## Homo sapiens B4DKN9 cDNA FLJ57740, highly similar to Transforming protein RhoA

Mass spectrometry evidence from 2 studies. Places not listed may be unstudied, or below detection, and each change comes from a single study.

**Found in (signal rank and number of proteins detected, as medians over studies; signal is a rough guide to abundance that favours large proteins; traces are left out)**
* SEM cells [rank 320 of 8100 (1 study)]
* Mast97 cells [rank 1100 of 8700 (1 study)]
* KCNR cells [rank 1200 of 8700 (1 study)]
* MAST109 cells [rank 1300 of 8700 (1 study)]